## Mus musculus Matrix-remodeling-associated protein 7 (Mxra7)

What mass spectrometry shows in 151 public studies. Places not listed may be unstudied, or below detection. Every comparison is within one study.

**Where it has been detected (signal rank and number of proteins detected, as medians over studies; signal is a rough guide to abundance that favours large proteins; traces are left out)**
* orthotopic ovarian tumor	#260 of 930 (1 study)
* brain endothelial cells	#1100 of 5500 (3 studies, 840 to 4100)
* GT1-7 cells	#1000 of 3700 (1 study)
* intestine	#1500 of 7800 (2 studies, 950 to 2100)
* retina	#1100 of 3800 (14 studies, middle half 630 to 1600)
* C2C12 myotubes	#1200 of 3700 (4 studies, 860 to 1300)
* aorta	#1400 of 4600 (2 studies, 610 to 2100)
* MEF cells	#1500 of 5100 (1 study)
* Neuro-2a cells	#1200 of 3500 (3 studies, 1200 to 1400)
* muscle stem cells	#1600 of 5900 (2 studies, 780 to 2500)
* rod photoreceptors	#710 of 1100 (1 study)
* liver-recruited macrophages	#1500 of 4600 (1 study)
* renal proximal tubule cells	#1000 of 2000 (1 study)
* neural retina	#1900 of 6200 (2 studies, 1300 to 2500)
* E0771 cells	#1900 of 6000 (1 study)
* lung	#2000 of 6300 (13 studies, middle half 1100 to 2800)
* lens	#1400 of 3200 (1 study)
* lymph node fibroblastic reticular cells	#1300 of 2800 (1 study)
* colon	#2400 of 8200 (4 studies, 1400 to 3000)
* stomach	#2400 of 8000 (2 studies, 2300 to 2600)
* sciatic nerve	#2200 of 6400 (5 studies, 1600 to 2600)
* liver sinusoidal endothelial cells	#2300 of 6500 (1 study)
* tendon	#1700 of 3600 (1 study)
* mammary xenograft tumor (Homo sapiens with Mus musculus)	#2600 of 8100 (1 study)
* embryonic fibroblasts	#2300 of 6400 (14 studies, middle half 1500 to 3600)
* NIH-3T3 cells	#2200 of 5700 (5 studies, 1600 to 3000)
* skeletal muscle	#2700 of 7500 (2 studies, 1600 to 3700)
* primary myoblasts	#2000 of 4100 (1 study)
* lens fiber cells	#1600 of 2300 (1 study)
* astrocytes	#2700 of 6200 (1 study)
* spermatogonia	#2400 of 4600 (1 study)
* gonadal white adipocytes	#3100 of 7600 (1 study)
* skin	#2600 of 5500 (2 studies, 1700 to 3500)
* cortex	#2900 of 6700 (1 study)
* lung neutrophils	#2200 of 3800 (1 study)
* ovary	#3000 of 6900 (2 studies, 3000 to 3100)
* testis	#3200 of 7800 (4 studies, 2500 to 3500)
* muscle	#2200 of 3500 (1 study)
* kidney	#3200 of 7400 (6 studies, 1600 to 6300)
* fibroblasts	#3000 of 6400 (2 studies, 2600 to 3300)
* skin fibroblasts	#2700 of 5400 (1 study)
* posterior presomitic mesoderm	#3300 of 7400 (1 study)
* distal colon	#3000 of 6000 (1 study)
* right ventricle	#2800 of 4900 (1 study)
* proximal colon	#3100 of 5900 (1 study)
* left ventricle	#2900 of 5100 (2 studies, 2700 to 3100)
* circle of Willis	#2600 of 4000 (1 study)
* anterior presomitic mesoderm	#3600 of 7500 (1 study)
* NCU10K cells	#2500 of 3600 (1 study)
* brain	#3700 of 7500 (7 studies, 2200 to 5400)
* ileum	#3300 of 6100 (1 study)
* kidney glomerulus	#4000 of 8800 (1 study)
* pericytes	#3000 of 5000 (1 study)
* somites	#3800 of 7500 (1 study)
* paw skin	#3700 of 6900 (2 studies, 3000 to 4300)
* round spermatids	#3200 of 5200 (1 study)
* corpus callosum	#3000 of 4500 (1 study)
* B16-F10 cells	#3900 of 7400 (1 study)
* dorsal root ganglion	#4200 of 8800 (2 studies, 3300 to 5200)
* spleen	#4000 of 7800 (4 studies, 1600 to 5100)
* ML-1 cells	#3800 of 7100 (1 study)
* tenocytes	#3600 of 6200 (1 study)
* liver	#3700 of 6500 (7 studies, 1500 to 6700)
* cardiac outflow tract	#3600 of 6200 (1 study)
* calvarial osteoblasts	#3200 of 4800 (1 study)
* pancreatic islets	#3700 of 5900 (1 study)
* spinal cord stem cell cultures	#3300 of 4900 (1 study)
* spinal cord	#4100 of 6900 (1 study)
* kidney tubules	#3600 of 5600 (1 study)
* epididymal white adipose tissue	#3800 of 5900 (2 studies, 2700 to 4900)
* thymus	#4500 of 8000 (1 study)
* LLC cells	#3800 of 5500 (1 study)
* left atrium	#3800 of 5500 (1 study)
* lung fibroblasts	#4300 of 7100 (1 study)
* CD8+ T cells	#4500 of 7700 (1 study)
* cortical neurons	#4500 of 6900 (1 study)

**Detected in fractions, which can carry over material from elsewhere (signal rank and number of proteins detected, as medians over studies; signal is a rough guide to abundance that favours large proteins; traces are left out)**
* retina, membranes	#340 of 4200 (1 study)

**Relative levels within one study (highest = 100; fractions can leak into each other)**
* sciatic nerve 100, paw skin 71, dorsal root ganglion 68, dorsal spinal cord 45
* fractions of neural stem cells: whole 100, nucleus 70, cytosol 24
* retina 100, rod photoreceptors 18, cone photoreceptors 18

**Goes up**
* CYLD-deficient vs wild-type, day 3 of reprogramming [mouse embryonic fibroblasts and early iPSC colonies during reprogramming with Yamanaka factors]: 6.2-fold (n=3)
* 120 h vs 0 h [mouse embryonic stem cell-derived gastruloids]: 1.6-fold (n=3)
* heterozygous Chchd10 mutant knock-in vs wild type [heart tissue of mice]: 1.3-fold (n=4)
* AAV wild-type Rbm20 vs PBS, in wild-type mice [hearts of mice]: 2.3-fold (n=4)
* Rbm20-R636Q homozygous (DCM) vs wild type, both given PBS [hearts of mice]: 1.7-fold (n=4)
* liver-specific Uox knockout vs control [kidney of mice with hepatocyte-specific Uox deletion and control mice]: 2.2-fold (n=6)
* CCl4 vs olive oil control [liver of male C57BL/6 mice]: 1.6-fold (n=3)
* high-fat diet vs normal chow diet [liver of mice]: 1.6-fold (n=8)
* valinomycin with oleic acid vs valinomycin alone [mouse NIH-3T3 fibroblasts]: quantified only in Valinomycin + oleic acid (n=3)
* AdipoR1 knockout vs wild type [neural retina of mice]: 1.6-fold (n=6)
* high-fat diet, L-NAME and chronic hypoxia vs standard chow diet [right ventricle of adult mice]: 1.8-fold (n=4)
* chronic hypoxia vs standard chow diet (normoxia) [right ventricle of adult mice]: 2.1-fold (n=4)
* chronic hypoxia added to high-fat diet and L-NAME vs high-fat diet and L-NAME alone [right ventricle of adult mice]: 1.7-fold (n=5)
* 4 weeks vs 1 week of age [spleen of C57BL/6J mice]: 1.7-fold (n=10)
* smooth muscle-specific LRP1 knockout vs wild type [superior mesenteric artery of 14-week-old mice]: 1.6-fold (n=4)

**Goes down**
* day 3 vs day 0 of reprogramming, wild-type [mouse embryonic fibroblasts and early iPSC colonies during reprogramming with Yamanaka factors]: 10-fold (n=3)
* 72 h vs 0 h [mouse embryonic stem cell-derived gastruloids]: 2.1-fold (n=3)
* K6W-Ub transgenic vs wild type, at postnatal day 1 [whole lenses of postnatal day 1 C57BL/6J mice]: 1.3-fold (n=3)
* NPLC0393 vs no NPLC0393, both with CCl4 [liver of male C57BL/6 mice]: 1.4-fold (n=3)
* osmotic stress (sucrose 450 mosm/L, 24 h) vs control medium, both mock transfected [mouse embryonic fibroblast (MEF) cells]: 1.9-fold (n=5)
* osmotic stress (sucrose 450 mosm/L, 24 h) vs control medium, both Bpgm knockdown [mouse embryonic fibroblast (MEF) cells]: 1.7-fold (n=5)
* 24 h 2D culture of primary hepatocytes vs whole liver [primary hepatocytes isolated from liver of adult male C57BL/6NTac mice and 2D-cultured vs liver of adult male C57BL/6NTac mice]: quantified only in Liver (n=8)

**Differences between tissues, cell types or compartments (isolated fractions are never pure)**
* brain capillary fraction vs whole brain lysate [Mus musculus]: 4-fold higher (n=4)
* isolated brain endothelial cells vs full brain tissue [Mus musculus]: 15-fold higher (n=4)
* kidney vs brain [Mus musculus]: 1.4-fold lower (n=2)
* liver vs brain [Mus musculus]: 1.8-fold lower (n=2)
* lung vs liver, ZT7 [Mus musculus nuclear extract]: 11-fold higher (n=3)
* tendon vs central muscle [soleus muscle of mice, dissected into parts]: 5.4-fold higher (n=4)
* tendon vs muscle-tendon junction [soleus muscle of mice, dissected into parts]: 2.4-fold higher (n=4)

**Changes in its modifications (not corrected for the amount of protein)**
* S118 phosphorylation (Q9CZH7): chronic insulin vs untreated, both insulin-stimulated [mouse 3T3-L1 adipocytes differentiated in culture]: 1.6-fold higher (n=4)
* S118 phosphorylation (Q9CZH7): TNF vs untreated, both insulin-stimulated [mouse 3T3-L1 adipocytes differentiated in culture]: 2.3-fold higher (n=4)
* S118 phosphorylation (Q9CZH7): TNF vs untreated, both unstimulated [mouse 3T3-L1 adipocytes differentiated in culture]: 2-fold higher (n=4)
* S118 phosphorylation (Q9CZH7): HBSS starvation (1 h) vs fed DMEM, in ULK1-re-expressing cells [ULK1/ULK2 double knockout mouse embryonic fibroblasts]: 1.8-fold lower (n=5)
* S118 phosphorylation (Q9CZH7): 72 h of epiblast-like cell induction vs untreated [mouse embryonic stem cells (E14TG2a) differentiated towards epiblast-like cells]: 2.8-fold higher (n=4)
* S118 phosphorylation (Q9CZH7): 450 mOsm/l medium vs 350 mOsm/l control, both at 37 °C [quiescent primary lung fibroblasts from mice, grown to confluence in culture]: 1.5-fold lower (n=2)
* S118 phosphorylation (Q9CZH7): day 3 vs day 1 after plating, wild-type Erk1 [mouse NIH3T3 cell clones stably expressing human Erk1]: 4.5-fold lower (n=3)
* S118 phosphorylation (Q9CZH7): day 3 vs day 1 after plating, Erk1 R84H [mouse NIH3T3 cell clones stably expressing human Erk1]: 3.3-fold lower (n=3)
* S118 phosphorylation (Q9CZH7): day 3 vs day 1 after plating, Erk1 R84S [mouse NIH3T3 cell clones stably expressing human Erk1]: 3.2-fold lower (n=3)
* S125 phosphorylation (Q9CZH7): HBSS starvation (1 h) vs fed DMEM, in ULK1-re-expressing cells [ULK1/ULK2 double knockout mouse embryonic fibroblasts]: 2-fold lower (n=5)
* S79 phosphorylation (Q9CZH7): chronic insulin vs untreated, both insulin-stimulated [mouse 3T3-L1 adipocytes differentiated in culture]: 1.5-fold higher (n=4)
* S79 phosphorylation (Q9CZH7): 72 h of epiblast-like cell induction vs untreated [mouse embryonic stem cells (E14TG2a) differentiated towards epiblast-like cells]: 6.5-fold higher (n=4)
* S79 phosphorylation (Q9CZH7): etoposide (0.5 µM, 4 h) vs untreated [mouse embryonic stem cells grown in SILAC medium]: 1.7-fold higher (n=2)
* S94 phosphorylation (Q9CZH7): 32 °C vs 37 °C, both in 350 mOsm/l medium [quiescent primary lung fibroblasts from mice, grown to confluence in culture]: 1.6-fold higher (n=2)
* Y117 phosphorylation (Q9CZH7): HBSS starvation (1 h) vs fed DMEM, in ULK1-re-expressing cells [ULK1/ULK2 double knockout mouse embryonic fibroblasts]: 1.8-fold lower (n=5)